Homo sapiens VPS26B Vacuolar protein sorting-associated protein 26B (entries 1 to 230 of 690)

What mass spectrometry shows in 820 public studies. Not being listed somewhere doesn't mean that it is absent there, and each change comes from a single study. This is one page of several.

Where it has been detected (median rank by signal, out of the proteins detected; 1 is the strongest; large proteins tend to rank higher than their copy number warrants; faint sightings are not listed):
SK-MEL-2 cells [rank 280 of 6600 (1 study)]
entorhinal cortex [rank 700 of 4800 (1 study)]
perirhinal cortex [rank 720 of 4900 (1 study)]
CA1 region of hippocampus [rank 770 of 5300 (1 study)]
temporal cortex [rank 750 of 4800 (2 studies, 660 to 840)]
middle temporal gyrus [rank 630 of 3200 (1 study)]
sensorimotor cortex [rank 680 of 3200 (1 study)]
premotor cortex [rank 740 of 3700 (1 study)]
substantia nigra [rank 860 of 4800 (3 studies, 750 to 1200)]
neurons [rank 980 of 5800 (1 study)]
brain [rank 890 of 4700 (5 studies, 460 to 1800)]
Merkel cell carcinoma xenograft tumor (Homo sapiens with Mus musculus) [rank 1400 of 11000 (1 study)]
double-positive cells [rank 1100 of 5800 (1 study)]
iPSC-derived neurons [rank 1200 of 6900 (5 studies, 700 to 2200)]
platelets [rank 880 of 3500 (5 studies, 430 to 1100)]
cardiac organoids [rank 1200 of 6600 (1 study)]
medulloblastoma tumor [rank 1400 of 8300 (1 study)]
telencephalic organoids [rank 1200 of 5900 (1 study)]
dentate gyrus [rank 1100 of 4900 (1 study)]
KG-1a cells [rank 1300 of 6000 (1 study)]
hippocampal graft (Homo sapiens with Mus musculus) [rank 1500 of 7600 (1 study)]
iPSC-derived astrocytes (Homo sapiens with JC polyomavirus) [rank 1500 of 7600 (1 study)]
SK-N-BE(2) cells [rank 1400 of 6600 (2 studies)]
ME-1 cells [rank 1300 of 5800 (1 study)]
iPSC-derived endothelial cells [rank 1500 of 6700 (1 study)]
pheochromocytoma cells [rank 1100 of 3600 (1 study)]
cortical organoids [rank 1300 of 4900 (4 studies, 790 to 2300)]
NCI-H1975 cells [rank 1700 of 7900 (1 study)]
blood platelets [rank 950 of 2600 (4 studies, 580 to 1400)]
parietal cortex [rank 1100 of 3700 (1 study)]
choroid plexus organoids [rank 1500 of 6300 (1 study)]
NB1 cells [rank 1800 of 8300 (2 studies, 1300 to 2200)]
soleus muscle [rank 1500 of 5800 (1 study)]
SK-N-BE(2) cells (Homo sapiens with Human alphaherpesvirus 3) [rank 1400 of 5600 (1 study)]
adrenal gland [rank 1600 of 6900 (2 studies, 1100 to 2200)]
peripheral blood mononuclear cells [rank 1500 of 6100 (4 studies, 880 to 3200)]
mobilized peripheral blood CD34+ cells [rank 1800 of 8300 (1 study)]
differentiated neurons [rank 1100 of 3200 (1 study)]
olfactory bulb [rank 1100 of 3000 (2 studies)]
blood neutrophils [rank 1200 of 3800 (9 studies, middle half 1100 to 1500)]
cerebral cortex [rank 1500 of 5500 (5 studies, 770 to 1500)]
cortical plate [rank 1000 of 2600 (1 study)]
frontal cortex [rank 1200 of 3700 (5 studies, 610 to 1400)]
prostate cancer organoids [rank 1700 of 7100 (1 study)]
iPSC-derived cortical neurons [rank 1500 of 5500 (2 studies, 800 to 2300)]
Purkinje cells [rank 1200 of 3400 (1 study)]
induced neurons [rank 1600 of 6200 (5 studies, 880 to 3200)]
MV4-11 cells [rank 1600 of 6300 (6 studies, 1500 to 2000)]
leukemic stem/progenitor cells [rank 1800 of 7800 (1 study)]
T47D cells [rank 1500 of 5200 (6 studies, 1000 to 2300)]
iPSC-derived dopaminergic neurons [rank 2000 of 8800 (1 study)]
lentoid bodies [rank 2000 of 8700 (1 study)]
synovial membrane [rank 1800 of 7000 (1 study)]
BLM cells [rank 1900 of 7700 (1 study)]
cerebral organoids [rank 1800 of 6500 (6 studies, 830 to 3000)]
neuroblastoma cells [rank 1400 of 3800 (1 study)]
iPSC-derived midbrain dopaminergic neurons [rank 1800 of 6800 (2 studies, 1300 to 2300)]
SW1463 cells [rank 2000 of 8600 (1 study)]
EOL-1 cells [rank 1700 of 5900 (1 study)]
T24 cells [rank 1800 of 6100 (2 studies, 1400 to 2100)]
Jurkat cells [rank 1800 of 6500 (15 studies, middle half 1500 to 2100)]
medulloblastoma [rank 2000 of 7700 (2 studies, 1400 to 2600)]
white matter [rank 1300 of 3100 (4 studies, 800 to 1600)]
MCF7 and T47D cells [rank 2000 of 7400 (1 study)]
iPSC-derived microglia [rank 1800 of 6500 (3 studies, 1300 to 2400)]
SKM-1 cells [rank 1800 of 6000 (1 study)]
patient-derived tumoroids [rank 1900 of 6600 (1 study)]
brain organoids (Homo sapiens with Oropouche virus) [rank 1700 of 5200 (1 study)]
skin organoid epidermis [rank 1900 of 7100 (1 study)]
CD4+ CAR-T cells [rank 1700 of 5100 (1 study)]
brainstem [rank 1500 of 4000 (1 study)]
hippocampus [rank 1500 of 4100 (4 studies, 780 to 1900)]
cerebellum [rank 1400 of 3700 (5 studies, 810 to 1800)]
organotypic epidermis [rank 1900 of 6700 (1 study)]
glioblastoma cells [rank 1900 of 6400 (5 studies, 960 to 4400)]
pancreatic islets [rank 1700 of 5200 (2 studies, 1200 to 2200)]
cultured adipocytes [rank 1800 of 6000 (1 study)]
articular chondrocytes [rank 2100 of 7200 (1 study)]
microglia [rank 2100 of 7200 (1 study)]
lymphoma cell lines [rank 2300 of 9100 (1 study)]
epidermis [rank 1200 of 2400 (2 studies, 810 to 1600)]
skeletal muscle fibers [rank 1200 of 2400 (1 study)]
neutrophils [rank 1400 of 3100 (4 studies, 960 to 1400)]
memory T cells [rank 1800 of 5500 (1 study)]
SK-MEL-147 cells [rank 2200 of 8000 (1 study)]
high-grade glioma [rank 1500 of 3500 (2 studies, 1100 to 1800)]
THP-1 cells (Homo sapiens with Semliki Forest virus) [rank 1700 of 4900 (1 study)]
exocrine pancreas [rank 2000 of 6700 (1 study)]
OPM-2 cells [rank 2200 of 8100 (1 study)]
ovarian tumor [rank 2100 of 7300 (3 studies, 2100 to 2600)]
kidney organoids [rank 1600 of 3800 (2 studies, 910 to 2200)]
SEM cells [rank 2300 of 8100 (1 study)]
mesangial cells [rank 2100 of 6800 (1 study)]
Kasumi-1 cells [rank 1700 of 4500 (3 studies, 1500 to 1800)]
cardiac fibroblasts [rank 1600 of 3900 (1 study)]
limbal epithelial stem cells [rank 1600 of 4100 (1 study)]
LS1034 cells [rank 2300 of 7900 (1 study)]
KG-1 cells [rank 2000 of 6000 (1 study)]
CHP-212 cells [rank 1100 of 1900 (1 study)]
pancreatic tumor [rank 2300 of 8200 (2 studies, 2200 to 2500)]
fibroblasts (Homo sapiens with Murine respirovirus) [rank 2200 of 7300 (1 study)]
SUP-T1 cells [rank 1300 of 2700 (2 studies, 1200 to 1500)]
MOLM-13 cells [rank 2300 of 7600 (2 studies, 2000 to 2500)]
HFFF-TERT fibroblasts (Homo sapiens with human cytomegalovirus) [rank 2000 of 5800 (1 study)]
paraganglioma [rank 1500 of 3500 (1 study)]
prefrontal cortex [rank 1100 of 1600 (3 studies, 960 to 1100)]
blood [rank 1500 of 3400 (1 study)]
monocyte-derived macrophages [rank 2000 of 5800 (4 studies, 240 to 2400)]
synovial fibroblasts [rank 2000 of 6000 (1 study)]
LP-1 cells [rank 2400 of 8100 (1 study)]
BE(2)-C cells [rank 2300 of 7400 (1 study)]
TIG-3 cells [rank 2100 of 6700 (1 study)]
BT-549 cells [rank 2000 of 5900 (4 studies, 1800 to 3200)]
KARPAS-45 cells [rank 1500 of 3400 (1 study)]
cardiac endothelial cells [rank 2400 of 8400 (1 study)]
iPSC-derived retinal pigment epithelium [rank 2300 of 7600 (1 study)]
CD4+CCR6+ T cells [rank 1900 of 5000 (1 study)]
prostate cancer cells [rank 2600 of 9600 (1 study)]
stem cell-derived cerebral organoids [rank 2000 of 5600 (1 study)]
OE19 cells [rank 1500 of 3200 (1 study)]
SK-MEL-28 cells [rank 2800 of 11000 (1 study)]
HEL92.1.7 cells [rank 2100 of 5800 (1 study)]
breast tumor [rank 1800 of 4500 (4 studies, 1600 to 2700)]
CD8+ CAR-T cells [rank 2200 of 6400 (1 study)]
retinal pigment epithelium [rank 2300 of 7100 (1 study)]
naive T cells [rank 2000 of 5400 (1 study)]
cartilage chondrocytes [rank 1500 of 3100 (1 study)]
pluripotent stem cell-derived neurons [rank 1800 of 4100 (1 study)]
KM12L4a cells [rank 2100 of 5600 (1 study)]
TEX cells [rank 2300 of 6800 (1 study)]
PLB-985 cells [rank 2100 of 5900 (1 study)]
stratum corneum [rank 1700 of 3500 (1 study)]
Mono-Mac-6 cells [rank 2200 of 6000 (1 study)]
intermediate monocytes [rank 1800 of 4100 (1 study)]
neural stem cells [rank 2600 of 8400 (2 studies, 2100 to 3100)]
HL-60 cells [rank 2100 of 5500 (4 studies, 1600 to 2400)]
frontal lobe [rank 1500 of 3000 (1 study)]
SIG-M5 cells [rank 2200 of 5800 (1 study)]
pancreatic β-like cell spheroids [rank 1400 of 2400 (1 study)]
monocyte-derived mature dendritic cells [rank 1800 of 3900 (1 study)]
HUVEC [rank 2400 of 7300 (4 studies, 1800 to 3000)]
midbrain organoids [rank 1900 of 4400 (2 studies, 670 to 3100)]
AML cells [rank 2200 of 6000 (3 studies, 2100 to 2600)]
OCI-AML5 cells [rank 2200 of 5900 (1 study)]
Flp-In T-REx 293 cells [rank 2600 of 8300 (1 study)]
fibroblasts [rank 2400 of 6800 (5 studies, 1700 to 4400)]
VCaP cells [rank 2300 of 6300 (2 studies, 1900 to 2600)]
bone marrow mesenchymal stromal cells [rank 2000 of 4800 (2 studies, 1900 to 2100)]
carotid artery [rank 1300 of 2200 (1 study)]
low-density neutrophils [rank 1600 of 3200 (1 study)]
ALL-SIL cells [rank 1700 of 3300 (1 study)]
primary hepatocytes [rank 2100 of 5400 (2 studies, 1900 to 2300)]
LX-2 cells [rank 2500 of 7300 (2 studies, 1000 to 3900)]
oocytes [rank 1300 of 1900 (1 study)]
SK-OV-3 cells [rank 2000 of 4800 (1 study)]
T-ALL cells [rank 2000 of 4800 (2 studies, 1000 to 3000)]
pancreas [rank 2300 of 6200 (3 studies, 1300 to 2700)]
differentiated neural progenitor cells [rank 2200 of 5900 (1 study)]
fibroblasts (Homo sapiens with human cytomegalovirus) [rank 2400 of 6600 (1 study)]
dorsolateral prefrontal cortex [rank 1600 of 2800 (1 study)]
WM239A cells [rank 2500 of 7200 (1 study)]
BT-474 cells [rank 2200 of 5800 (4 studies, 2000 to 3700)]
skin fibroblasts [rank 2000 of 4400 (7 studies, 1300 to 3200)]
MCF10A cells [rank 2300 of 6300 (7 studies, 1600 to 3900)]
iPSC-derived neural cells [rank 2700 of 8300 (1 study)]
Hs 578T cells [rank 2200 of 5500 (1 study)]
valve interstitial cells [rank 2600 of 7600 (1 study)]
MM6 cells [rank 2300 of 5900 (1 study)]
occipital cortex [rank 1800 of 3800 (1 study)]
pancreatic neuroendocrine neoplasm [rank 2500 of 7000 (1 study)]
neuroepithelial stem cells [rank 1700 of 3200 (1 study)]
SCC13 cells [rank 2000 of 4400 (1 study)]
SH-SY5Y cells [rank 2600 of 7500 (12 studies, middle half 2200 to 2900)]
A673 cells [rank 2300 of 5900 (2 studies, 1600 to 3000)]
P12-ICHIKAWA cells [rank 1700 of 3300 (1 study)]
NB4 cells [rank 2100 of 4900 (2 studies, 2000 to 2200)]
Caco-2 cells [rank 2200 of 5200 (5 studies, 920 to 2600)]
3D bone model [rank 1700 of 3300 (1 study)]
trigeminal ganglion [rank 1400 of 2300 (1 study)]
T cells [rank 1900 of 3900 (6 studies, 1200 to 2600)]
LS174T cells [rank 2100 of 4700 (2 studies, 1900 to 2300)]
SET-2 cells [rank 2300 of 5900 (1 study)]
Ewing sarcoma cells [rank 2600 of 7300 (1 study)]
DLD-1 cells [rank 2900 of 8900 (3 studies, 2500 to 3600)]
skin mast cells [rank 1600 of 2900 (1 study)]
left ventricle myocardium [rank 1600 of 2800 (1 study)]
metastatic pancreatic ductal adenocarcinoma tumor [rank 2500 of 7000 (1 study)]
CCRF-CEM cells [rank 1800 of 3600 (1 study)]
NCI-H292 cells [rank 2400 of 6000 (1 study)]
hepatic stellate cells [rank 2400 of 6400 (1 study)]
osteoblasts [rank 2600 of 7100 (1 study)]
lung [rank 2900 of 8800 (3 studies, 2700 to 2900)]
HT-29 cells [rank 2900 of 9100 (3 studies, 2300 to 5000)]
PANC-1 and stellate cell co-culture [rank 1400 of 2000 (1 study)]
lung endothelial cells [rank 2800 of 8500 (1 study)]
dermal fibroblasts [rank 2400 of 5800 (7 studies, 1400 to 3700)]
SW480 cells [rank 2700 of 7900 (5 studies, 1800 to 3200)]
monocyte-derived dendritic cells [rank 1400 of 2100 (1 study)]
lung tumor [rank 2600 of 6800 (2 studies, 2200 to 2900)]
MM.1S cells [rank 2300 of 5600 (8 studies, middle half 2200 to 2900)]
OCI-AML3 cells [rank 2000 of 4300 (3 studies, 1600 to 2500)]
fibroblasts (Homo sapiens with Human betaherpesvirus 5) [rank 2600 of 6900 (1 study)]
MOLT-4 cells [rank 2300 of 5600 (2 studies, 1800 to 2900)]
epidermis of skin equivalent [rank 1900 of 3700 (1 study)]
cultured cancer cells [rank 2800 of 8300 (1 study)]
kidney tubular epithelial cells [rank 3000 of 9200 (1 study)]
kidney endothelial cells [rank 2900 of 8500 (1 study)]
GP2d cells [rank 2500 of 6200 (1 study)]
mesenchymal stem cells [rank 2500 of 6300 (3 studies, 1500 to 2600)]
HSB-2 cells [rank 1800 of 3300 (1 study)]
renal proximal tubular epithelial cells [rank 2700 of 7500 (1 study)]
LS180 cells [rank 3300 of 11000 (1 study)]
LNCaP AI cells [rank 2600 of 6700 (1 study)]
olfactory mucosa [rank 1800 of 3300 (1 study)]
PL-21 cells [rank 2400 of 5700 (1 study)]
craniopharyngioma [rank 2300 of 5300 (1 study)]
WaGa cells (Homo sapiens with Merkel cell polyomavirus) [rank 2000 of 4200 (1 study)]
brain endothelial cells [rank 2900 of 8500 (1 study)]
CD8+ T cell clones [rank 1700 of 2800 (1 study)]
regulatory T cells [rank 1800 of 3100 (1 study)]
LNCaP cells [rank 2500 of 6100 (6 studies, 1900 to 3500)]
PSN1 cells [rank 3000 of 8900 (1 study)]
Caco-2 cells (Homo sapiens with Severe acute respiratory syndrome coronavirus 2) [rank 2300 of 5200 (3 studies, 2300 to 2800)]
UT-7 cells [rank 2400 of 5900 (1 study)]
conventional CD4+ T cells [rank 1700 of 3000 (1 study)]
iPSC-derived neuronal cells [rank 2800 of 7600 (1 study)]
myoblasts [rank 1900 of 3400 (1 study)]
U251 cells [rank 2400 of 5400 (3 studies, 2200 to 3100)]
LOUCY cells [rank 1900 of 3600 (1 study)]
sputum [rank 1600 of 2600 (1 study)]